## Protein content of whole cultured human U251 glioblastoma cells (rows 1–199 of 3595)

U251 is a widely used human glioblastoma cell line, grown here in serum-supplemented DMEM. Whole cells were lysed and analysed as a reference for membranes isolated from the same line, which were used to coat drug-loaded PLGA nanoparticles so that they would be taken up preferentially by related tumour cells (homotypic targeting).

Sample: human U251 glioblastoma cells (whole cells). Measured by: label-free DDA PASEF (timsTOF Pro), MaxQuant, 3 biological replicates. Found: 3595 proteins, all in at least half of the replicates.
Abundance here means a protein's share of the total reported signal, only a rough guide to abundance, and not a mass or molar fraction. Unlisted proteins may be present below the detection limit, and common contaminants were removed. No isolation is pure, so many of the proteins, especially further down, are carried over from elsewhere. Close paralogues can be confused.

| symbol | description | share (ppm) | annotated in |
| --- | --- | --- | --- |
| VIM | Vimentin | 79000 | cytoplasm and cytoskeleton |
| ACTG1 | Actin, cytoplasmic 2 | 40000 | cytoplasm and cytoskeleton |
| FLNA | Filamin-A | 18000 | cytoplasm and cell cortex |
| PKM | Pyruvate kinase PKM | 15000 | cytoplasm and nucleus |
| ACTN4 | Alpha-actinin-4 | 14000 | nucleus and cytoplasm |
| ANXA2/ANXA2P2 | Annexin A2 | 14000 | secreted and extracellular space |
| HSP90AB1 | Heat shock protein HSP 90-beta | 13000 | cytoplasm and melanosome |
| HSPA5 | Endoplasmic reticulum chaperone BiP | 12000 | endoplasmic reticulum and melanosome |
| TUBA1A/TUBA3D/TUBA3C/… | Tubulin alpha-1A chain | 10000 | cytoplasm and cytoskeleton |
| GFAP | Glial fibrillary acidic protein | 10000 | cytoplasm |
| ENO1 | Alpha-enolase | 9800 | cytoplasm and cell membrane |
| EEF1A1/EEF1A1P5 | Elongation factor 1-alpha 1 | 8600 | cytoplasm and nucleus |
| MYH9 | Myosin-9 | 8000 | cytoplasm and cytoskeleton |
| GAPDH | Glyceraldehyde-3-phosphate dehydrogenase | 7900 | cytoplasm and cytosol |
| HSPA8 | Heat shock cognate 71 kDa protein | 7900 | cytoplasm and melanosome |
| TKT | Transketolase | 7800 |  |
| PRDX1 | Peroxiredoxin-1 | 7000 | cytoplasm and melanosome |
| PLEC | Plectin | 6600 | cytoplasm and cytoskeleton |
| HSPD1 | 60 kDa heat shock protein, mitochondrial | 6600 | mitochondrion |
| RPS27A/UBB/UBC | Ubiquitin-ribosomal protein eS31 fusion protein | 6300 | cytoplasm and nucleus |
| CLTC | Clathrin heavy chain 1 | 6300 | cytoplasmic vesicle membrane and membrane |
| NES | Nestin | 6100 |  |
| H2BC14/H2BC15/H2BC9/… | Histone H2B type 1-M | 5800 | nucleus and chromosome |
| AHNAK | Neuroblast differentiation-associated protein AHNAK | 5700 | nucleus |
| TUBB4B | Tubulin beta-4B chain | 5700 | cytoplasm and cytoskeleton |
| MAP1B | Microtubule-associated protein 1B | 5500 | cytoplasm and cytoskeleton |
| P4HB | Protein disulfide-isomerase | 5500 | endoplasmic reticulum and melanosome |
| CALR | Calreticulin | 5400 | endoplasmic reticulum and cytoplasm |
| TPM4 | Tropomyosin alpha-4 chain | 5000 | cytoplasm and cytoskeleton |
| CRYAB | Alpha-crystallin B chain | 4900 | cytoplasm and nucleus |
| LMNA | Prelamin-A/C | 4900 | nucleus and nucleoplasm |
| HSP90AA1 | Heat shock protein HSP 90-alpha | 4800 | nucleus and cytoplasm |
| PPIA | Peptidyl-prolyl cis-trans isomerase A | 4700 | cytoplasm and secreted |
| EEF2 | Elongation factor 2 | 4700 | cytoplasm and nucleus |
| ALDOA | Fructose-bisphosphate aldolase A | 4700 | cytoplasm and myofibril |
| HSP90B1 | Endoplasmin | 4200 | endoplasmic reticulum and sarcoplasmic reticulum lumen |
| PDIA3 | Protein disulfide-isomerase A3 | 4200 | endoplasmic reticulum and melanosome |
| H4C1 | Histone H4 | 4100 | nucleus and chromosome |
| YWHAZ | 14-3-3 protein zeta/delta | 4000 | cytoplasm and melanosome |
| TPI1 | Triosephosphate isomerase | 4000 | cytoplasm |
| HSPB1 | Heat shock protein beta-1 | 4000 | cytoplasm and nucleus |
| ANXA1 | Annexin A1 | 4000 | nucleus and cytoplasm |
| H2AC14/H2AC12/H2AC18/… | Histone H2A type 1-J | 3900 | nucleus and chromosome |
| VCP | Transitional endoplasmic reticulum ATPase | 3900 | cytoplasm and cytosol |
| PDIA4 | Protein disulfide-isomerase A4 | 3800 | endoplasmic reticulum and melanosome |
| LGALS1 | Galectin-1 | 3700 | secreted and extracellular space |
| HNRNPA2B1 | Heterogeneous nuclear ribonucleoproteins A2/B1 | 3700 | nucleus and nucleoplasm |
| HSPE1 | 10 kDa heat shock protein, mitochondrial | 3600 | mitochondrion |
| MSN | Moesin | 3600 | cell membrane and cytoplasm |
| PGK1 | Phosphoglycerate kinase 1 | 3300 | cytoplasm and cytosol |
| CAPS | Calcyphosin | 3300 | cytoplasm |
| CFL1 | Cofilin-1 | 3100 | nucleus and cytoplasm |
| PFN1 | Profilin-1 | 3000 | cytoplasm and cytoskeleton |
| VCL | Vinculin | 2800 | cell membrane and cell junction |
| HNRNPA1/HNRNPA1L2/HNRNPA1L3 | Heterogeneous nuclear ribonucleoprotein A1 | 2700 | nucleus and cytoplasm |
| PPIB | Peptidyl-prolyl cis-trans isomerase B | 2700 | virion and endoplasmic reticulum |
| IQGAP1 | Ras GTPase-activating-like protein IQGAP1 | 2600 | cell membrane and nucleus |
| GANAB | Neutral alpha-glucosidase AB | 2600 | endoplasmic reticulum and Golgi |
| TUBB | Tubulin beta chain | 2600 | cytoplasm and cytoskeleton |
| HNRNPU | Heterogeneous nuclear ribonucleoprotein U | 2500 | nucleus and chromosome |
| TMSB4X | Thymosin beta-4 | 2500 | cytoplasm and cytoskeleton |
| ATP5F1A | ATP synthase F(1) complex subunit alpha, mitochondrial | 2500 | mitochondrion and cell membrane |
| NPM1 | Nucleophosmin | 2500 | nucleus and nucleolus |
| RPLP2 | Large ribosomal subunit protein P2 | 2500 |  |
| NCL | Nucleolin | 2500 | nucleus and nucleolus |
| HNRNPK | Heterogeneous nuclear ribonucleoprotein K | 2400 | cytoplasm and nucleus |
| CALU | Calumenin | 2400 | endoplasmic reticulum and Golgi |
| MYL6 | Myosin light polypeptide 6 | 2400 |  |
| EEF1G | Elongation factor 1-gamma | 2400 |  |
| CALM3/CALM2/CALM1 | Calmodulin-3 | 2300 | cytoplasm and cytoskeleton |
| MARCKS | Myristoylated alanine-rich C-kinase substrate | 2300 | cell membrane and cytoplasm |
| TLN1 | Talin-1 | 2300 | cell projection and ruffle membrane |
| FLNB | Filamin-B | 2300 | cytoplasm and cell cortex |
| FASN | Fatty acid synthase | 2300 | cytoplasm and melanosome |
| HSPA9 | Stress-70 protein, mitochondrial | 2300 | mitochondrion and nucleus |
| MDH2 | Malate dehydrogenase, mitochondrial | 2200 | mitochondrion |
| EEF1D | Elongation factor 1-delta | 2100 | nucleus |
| RACK1 | Small ribosomal subunit protein RACK1 | 2000 | cell membrane and cytoplasm |
| VDAC1 | Non-selective voltage-gated ion channel VDAC1 | 2000 | mitochondrion and cell membrane |
| PDIA6 | Protein disulfide-isomerase A6 | 1900 | endoplasmic reticulum and cell membrane |
| VDAC2 | Non-selective voltage-gated ion channel VDAC2 | 1900 | mitochondrion and membrane |
| UCHL1 | Ubiquitin carboxyl-terminal hydrolase isozyme L1 | 1800 | cytoplasm and endoplasmic reticulum |
| TCP1 | T-complex protein 1 subunit alpha | 1800 | cytoplasm and cytosol |
| SND1 | Staphylococcal nuclease domain-containing protein 1 | 1800 | cytoplasm and nucleus |
| HNRNPH1 | Heterogeneous nuclear ribonucleoprotein H | 1800 | nucleus and nucleoplasm |
| EIF4A1 | Eukaryotic initiation factor 4A-I | 1800 | cytoplasm and perinuclear region |
| H3C15/H3-4/H3-3A/… | Histone H3.2 | 1700 | nucleus and chromosome |
| ATP1A1 | Sodium/potassium-transporting ATPase subunit alpha-1 | 1700 | cell membrane and basolateral cell membrane |
| PABPC1 | Polyadenylate-binding protein 1 | 1700 | cytoplasm and stress granule |
| SPTAN1 | Spectrin alpha chain, non-erythrocytic 1 | 1700 | cytoplasm and cytoskeleton |
| SLC25A5 | ADP/ATP translocase 2 | 1700 | mitochondrion and membrane |
| DYNC1H1 | Cytoplasmic dynein 1 heavy chain 1 | 1700 | cytoplasm and cytoskeleton |
| CKAP4 | Cytoskeleton-associated protein 4 | 1700 | endoplasmic reticulum and cell membrane |
| S100A6 | Protein S100-A6 | 1700 | nucleus and cytoplasm |
| NQO1 | NAD(P)H dehydrogenase [quinone] 1 | 1700 | cytoplasm and cytosol |
| CD44 | CD44 antigen | 1600 | cell membrane and cell projection |
| G6PD | Glucose-6-phosphate 1-dehydrogenase | 1600 | cytoplasm and cytosol |
| RPSA | Small ribosomal subunit protein uS2 | 1600 | cell membrane and cytoplasm |
| LDHB | L-lactate dehydrogenase B chain | 1600 | cytoplasm and mitochondrion |
| CALD1 | Caldesmon | 1600 | cytoplasm and cytoskeleton |
| ATP5F1B | ATP synthase F(1) complex subunit beta, mitochondrial | 1600 | mitochondrion |
| YWHAE | 14-3-3 protein epsilon | 1600 | nucleus and cytoplasm |
| ARHGDIA | Rho GDP-dissociation inhibitor 1 | 1600 | cytoplasm |
| UBA1 | Ubiquitin-like modifier-activating enzyme 1 | 1600 | cytoplasm and mitochondrion |
| PAICS | Bifunctional phosphoribosylaminoimidazole carboxylase/phosphoribosylaminoimidazole succinocarboxamide synthetase | 1500 |  |
| ACTN1 | Alpha-actinin-1 | 1500 | cytoplasm and cytoskeleton |
| NME2/NME2P1 | Nucleoside diphosphate kinase B | 1500 | cytoplasm and cell projection |
| CANX | Calnexin | 1500 | endoplasmic reticulum and mitochondrion |
| TNC | Tenascin | 1400 | secreted and extracellular space |
| CCT8 | T-complex protein 1 subunit theta | 1400 | cytoplasm and cytoskeleton |
| STIP1 | Stress-induced-phosphoprotein 1 | 1400 | cytoplasm and nucleus |
| ACTG2/ACTA2 | Actin, gamma-enteric smooth muscle | 1400 | cytoplasm and cytoskeleton |
| HNRNPC | Heterogeneous nuclear ribonucleoproteins C1/C2 | 1400 | nucleus |
| TXNDC5 | Thioredoxin domain-containing protein 5 | 1400 | endoplasmic reticulum |
| SYNM | Synemin | 1400 | cytoplasm and cytoskeleton |
| WDR1 | WD repeat-containing protein 1 | 1400 | cytoplasm and cytoskeleton |
| RPL4 | Large ribosomal subunit protein uL4 | 1400 | cytoplasm |
| RAN | GTP-binding nuclear protein Ran | 1400 | nucleus and cytoplasm |
| RPS4X | Small ribosomal subunit protein eS4, X isoform | 1300 | cytoplasm and nucleus |
| CTSD | Cathepsin D | 1300 | lysosome and melanosome |
| MYOF | Myoferlin | 1300 | cell membrane and nucleus |
| TAGLN2 | Transgelin-2 | 1300 |  |
| CCT3 | T-complex protein 1 subunit gamma | 1300 | cytoplasm |
| RPLP0 | Large ribosomal subunit protein uL10 | 1300 | nucleus and cytoplasm |
| SQSTM1 | Sequestosome-1 | 1300 | cytoplasmic vesicle and autophagosome |
| RPS8 | Small ribosomal subunit protein eS8 | 1300 | cytoplasm and membrane |
| RPS3 | Small ribosomal subunit protein uS3 | 1300 | cytoplasm and nucleus |
| STMN1 | Stathmin | 1200 | cytoplasm and cytoskeleton |
| GSTP1 | Glutathione S-transferase P | 1200 | cytoplasm and mitochondrion |
| YWHAQ | 14-3-3 protein theta | 1200 | cytoplasm |
| PRKDC | DNA-dependent protein kinase catalytic subunit | 1200 | nucleus and nucleolus |
| RPN1 | Dolichyl-diphosphooligosaccharide--protein glycosyltransferase subunit 1 | 1200 | endoplasmic reticulum and melanosome |
| AKAP12 | A-kinase anchor protein 12 | 1200 | cytoplasm and cell cortex |
| PARK7 | Parkinson disease protein 7 | 1200 | cell membrane and cytoplasm |
| RPL12 | Large ribosomal subunit protein uL11 | 1200 | cytoplasm |
| PHGDH | D-3-phosphoglycerate dehydrogenase | 1200 |  |
| RPL3 | Large ribosomal subunit protein uL3 | 1200 | nucleus and nucleolus |
| HYOU1 | Hypoxia up-regulated protein 1 | 1200 | endoplasmic reticulum |
| PGAM1 | Phosphoglycerate mutase 1 | 1100 |  |
| TFRC | Transferrin receptor protein 1 | 1100 | cell membrane and melanosome |
| PRKCSH | Glucosidase 2 subunit beta | 1100 | endoplasmic reticulum |
| KPNB1 | Importin subunit beta-1 | 1100 | cytoplasm and nucleus |
| HNRNPM | Heterogeneous nuclear ribonucleoprotein M | 1100 | nucleus and nucleolus |
| GNB2 | Guanine nucleotide-binding protein G(I)/G(S)/G(T) subunit beta-2 | 1100 | cytoplasm and perinuclear region |
| RPS3A | Small ribosomal subunit protein eS1 | 1100 | cytoplasm and nucleus |
| RPS9 | Small ribosomal subunit protein uS4 | 1100 | cytoplasm and nucleus |
| EIF5A/EIF5AL1/EIF5A2 | Eukaryotic translation initiation factor 5A-1 | 1100 | cytoplasm and nucleus |
| SPTBN1 | Spectrin beta chain, non-erythrocytic 1 | 1100 | cytoplasm and cytoskeleton |
| CAP1 | Adenylyl cyclase-associated protein 1 | 1100 | cell membrane |
| YBX1 | Y-box-binding protein 1 | 1000 | cytoplasm and nucleus |
| GOT2 | Aspartate aminotransferase, mitochondrial | 1000 | mitochondrion and cell membrane |
| CCT2 | T-complex protein 1 subunit beta | 1000 | cytoplasm |
| CCT6A | T-complex protein 1 subunit zeta | 1000 | cytoplasm |
| DHX9 | ATP-dependent RNA helicase A | 1000 | nucleus and nucleoplasm |
| RCN1 | Reticulocalbin-1 | 1000 | endoplasmic reticulum |
| DDX5 | Probable ATP-dependent RNA helicase DDX5 | 1000 | nucleus and nucleolus |
| S100A10 | Protein S100-A10 | 1000 |  |
| HSPA1B/HSPA1A | Heat shock 70 kDa protein 1B | 990 | cytoplasm and cytoskeleton |
| PYGB | Glycogen phosphorylase, brain form | 990 |  |
| PTBP1 | Polypyrimidine tract-binding protein 1 | 990 | nucleus |
| RPL15 | Large ribosomal subunit protein eL15 | 980 | cytoplasm |
| HNRNPA3 | Heterogeneous nuclear ribonucleoprotein A3 | 970 | nucleus |
| SYNCRIP | Heterogeneous nuclear ribonucleoprotein Q | 970 | cytoplasm and microsome |
| EEA1 | Early endosome antigen 1 | 970 | cytoplasm and early endosome membrane |
| PHB1 | Prohibitin 1 | 970 | mitochondrion and nucleus |
| RPL7 | Large ribosomal subunit protein uL30 | 960 | cytoplasm |
| RPL6 | Large ribosomal subunit protein eL6 | 950 | cytoplasm and cytosol |
| XRCC6 | X-ray repair cross-complementing protein 6 | 950 | nucleus and chromosome |
| XRCC5 | X-ray repair cross-complementing protein 5 | 940 | nucleus and nucleolus |
| RPL5 | Large ribosomal subunit protein uL18 | 930 | cytoplasm and nucleus |
| HSPH1 | Heat shock protein 105 kDa | 930 | cytoplasm |
| CTTN | Src substrate cortactin | 930 | cytoplasm and cytoskeleton |
| KHSRP | Far upstream element-binding protein 2 | 920 | nucleus and cytoplasm |
| MYO1C | Unconventional myosin-Ic | 920 | cytoplasm and nucleus |
| ALDOC | Fructose-bisphosphate aldolase C | 920 |  |
| CLIC1 | Chloride intracellular channel protein 1 | 910 | nucleus and cytoplasm |
| RRBP1 | Ribosome-binding protein 1 | 910 | endoplasmic reticulum |
| PRDX2 | Peroxiredoxin-2 | 910 | cytoplasm |
| RPS11 | Small ribosomal subunit protein uS17 | 900 | cytoplasm and nucleus |
| HK1 | Hexokinase-1 | 900 | mitochondrion and cytoplasm |
| TPM3 | Tropomyosin alpha-3 chain | 900 | cytoplasm and cytoskeleton |
| PRDX4 | Peroxiredoxin-4 | 890 | cytoplasm and endoplasmic reticulum |
| CCT4 | T-complex protein 1 subunit delta | 890 | cytoplasm and melanosome |
| EPRS1 | Bifunctional glutamate/proline--tRNA ligase | 890 | cytoplasm and cytosol |
| RPS18 | Small ribosomal subunit protein uS13 | 890 | cytoplasm |
| MATR3 | Matrin-3 | 880 | nucleus |
| HNRNPD | Heterogeneous nuclear ribonucleoprotein D0 | 880 | nucleus and cytoplasm |
| MAP4 | Microtubule-associated protein 4 | 870 | cytoplasm and cytoskeleton |
| LMNB2 | Lamin-B2 | 870 | nucleus |
| RPS12 | Small ribosomal subunit protein eS12 | 870 | cytoplasm and nucleus |
| ANXA5 | Annexin A5 | 870 |  |
| CCT7 | T-complex protein 1 subunit eta | 870 | cytoplasm |
| YWHAB | 14-3-3 protein beta/alpha | 850 | cytoplasm and melanosome |
| PRDX6 | Peroxiredoxin-6 | 850 | cytoplasm and lysosome |
| SFPQ | Splicing factor, proline- and glutamine-rich | 840 | nucleus and cytoplasm |
| NONO | Non-POU domain-containing octamer-binding protein | 840 | nucleus and nucleolus |
| EPB41L2 | Band 4.1-like protein 2 | 830 | cytoplasm and cytoskeleton |
| H2BC21/H2BC3/H2BC17/… | Histone H2B type 2-E | 820 | nucleus and chromosome |
| RPL8 | Large ribosomal subunit protein uL2 | 820 | cytoplasm |

Vimentin is the most abundant protein, and the glial intermediate filament GFAP and the neural progenitor filament nestin also rank high, fitting the astrocytic, glioma character of the line. The rest of the top is typical of a cultured-cell proteome: actin and its crosslinkers filamin and alpha-actinin-4, glycolytic enzymes such as pyruvate kinase, enolase and GAPDH, and cytosolic and ER chaperones. The small heat shock protein alpha-crystallin B, often expressed in gliomas, is also prominent.